## Pseudomonas putida Thiosulfate sulfurtransferase, putative (PP_5118)

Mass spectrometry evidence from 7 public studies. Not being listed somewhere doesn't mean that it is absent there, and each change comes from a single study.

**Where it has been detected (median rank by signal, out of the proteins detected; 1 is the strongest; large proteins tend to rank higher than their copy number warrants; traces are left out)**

- cultured cells; no. 350 of 1800 (7 studies, 280 to 670)

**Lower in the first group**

- acetate vs glucose as carbon source [Pseudomonas putida KT2440 wild-type strain cultures]: 1.9× (n=3)
- glucose with acetate vs glucose alone [Pseudomonas putida KT2440 wild-type strain cultures]: 1.5× (n=3)
- acetate-evolved clone vs parental strain, both grown in 100 mM acetate [genome-reduced Pseudomonas putida KT2440 SEM1.4 cells grown on acetate minimal medium]: 3.4× (n=4)
- gacA E197K and fabB L77P double mutant vs parental strain, both grown in 100 mM acetate [genome-reduced Pseudomonas putida KT2440 SEM1.4 cells grown on acetate minimal medium]: 3.4× (n=4)